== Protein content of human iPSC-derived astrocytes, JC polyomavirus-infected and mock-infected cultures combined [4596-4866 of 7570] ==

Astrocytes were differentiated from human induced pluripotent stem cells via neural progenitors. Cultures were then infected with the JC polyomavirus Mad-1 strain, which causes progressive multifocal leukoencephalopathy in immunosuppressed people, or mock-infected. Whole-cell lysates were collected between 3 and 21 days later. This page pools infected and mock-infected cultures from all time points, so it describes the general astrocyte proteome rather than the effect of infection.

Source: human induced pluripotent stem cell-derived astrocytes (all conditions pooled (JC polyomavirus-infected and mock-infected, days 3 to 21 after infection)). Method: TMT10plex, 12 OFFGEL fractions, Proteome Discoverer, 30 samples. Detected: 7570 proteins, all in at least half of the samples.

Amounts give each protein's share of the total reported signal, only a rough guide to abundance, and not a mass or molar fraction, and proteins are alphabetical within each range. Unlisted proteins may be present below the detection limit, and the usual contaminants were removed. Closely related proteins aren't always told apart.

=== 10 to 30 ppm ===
• A0A3B3ITR4 Krev interaction trapped protein 1
• ABCD4
• ACAD10
• ACP6
• ADD2
• AGTPBP1
• AKR1C1
• AKT3
• ALDH1A1
• ANKS1B
• AP4S1
• APBB1
• APIP
• APTX
• ARB2A
• ARFRP1
• ARHGAP31
• ARID1B
• ARID4B
• ARK2N
• ARMC8
• ARNT2
• ASDURF
• ATF7IP
• BBS2
• BCAR3
• BCS1L
• BLOC1S3
• BNC2
• BNIP1
• BPIFB1
• C12orf57
• C17orf75
• C8orf33
• CADPS2
• CAMLG
• CCDC43
• CCDC51
• CCDC8
• CCNK
• CDC34
• CDK16
• CDK4
• CENPB
• CHM
• CHST14
• CHST3
• CLDND1
• CMC1
• COA3
• COX20
• CPNE2
• CTDSPL2
• CTNNAL1
• DDX3Y
• DENND2A
• DENND5B
• DHX40
• DNAJB14
• DNAJC16
• DOK1
• DSN1
• DYM
• EDEM3
• EIF1AX
• ELN
• ELP4
• EML3
• ENC1
• ENDOD1
• EP400
• EPG5
• EPN2
• EXOSC3
• EXT2
• FAM120C
• FAM184B
• FAM18B1
• FAM210A
• FAM65A
• FAT3
• FBLN5
• FBXW11
• GABPB1
• GALNS
• GALNT13
• GATAD2B
• GDPD1
• GNB5
• GOLGA7
• GPATCH11
• GPS2
• GSK3A
• GUCY1A2
• HAUS8
• HDAC4
• HEATR6
• HECTD3
• HIBADH
• HK2
• HRAS
• HS2ST1
• HTRA2
• INPP5K
• INTS7
• IRAK4
• IREB2
• IRF3
• IVNS1ABP
• KANK2
• KDM4A
• KIF1C
• KLHL5
• LRIF1
• LRIG1
• LYRM2
• MAPK8
• MATN2
• MBD1
• MCM3AP
• MEAF6
• MED12
• MFN1
• MGAT2
• Mgu
• MICA
• MIF4GD
• MPP2
• MPV17
• MRPL4
• MRPL53
• MRPS10
• MRPS25
• MSMO1
• MST4
• MT-ND4
• MTMR10
• MTMR14
• N4BP1
• NAB2
• NDRG4
• NRG1
• NSMCE3
• NUDT12
• NUDT3
• ORC3
• OSBPL1A
• PACSIN3
• PALMD
• PATL1
• PCBP3
• PCIF1
• PGPEP1
• PHF10
• PIK3R2
• PIK3R4
• PIP5K1A
• PITPNM1
• PLEKHF2
• PLEKHG1
• PLEKHG2
• PMM1
• POGK
• POLB
• POLD3
• POLR2H
• POLR3A
• POLR3C
• PPHLN1
• PPP2R1B
• PRMT2
• PSME4
• PTBP2
• PTPRF
• RAB33B
• RAB8B
• RAPGEF1
• RBMXL1
• RC3H2
• RETREG3
• RFX5
• RGS19
• RHOB
• RHOC
• RLIG1
• RNASEH2A
• RNF31
• RPE
• RPL22L1
• RRP7A
• SAP30
• SCARB1
• SCLY
• SEPSECS
• SERPINB8
• SETD2
• SHROOM2
• SIPA1L3
• SKA2
• SLC26A6
• SLC35E1
• SLC38A2
• SLC41A3
• SMARCAD1
• SMOC1
• SNAP91
• SOX5
• SP1
• SRGAP1
• SSH3
• ST7
• STARD7
• STBD1
• STK25
• SURF1
• TAMM41
• TBC1D10A
• THTPA
• TIMM17B
• TIMM9
• TLE4
• TMEM11
• TNRC6B
• TOM1L1
• TRADD
• TRAPPC10
• TRAPPC2L
• TRAPPC5
• TRIM27
• TSC22D2
• TTC17
• TTC39B
• TTYH2
• TUBGCP4
• TUT4
• TWSG1
• UBAC2
• UNC119B
• UQCR10
• USP16
• USP40
• UTP4
• UXT
• VKORC1L1
• VTI1A
• VWA9
• WDFY2
• WDR54
• WDR73
• WDR81
• WDR91
• XIAP
• YBX3
• ZDHHC5
• ZFYVE16
• ZNF687
• ZNF806
• ZYG11B

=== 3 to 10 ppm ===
• CEP55
• EXOSC6
• FADS1
• FRG1
• GSDMA
• LGALS7
• LRRC20
• MIOS
• MTA3
• NAA16
• NDUFAF1
• PCF11
• RPS6KA4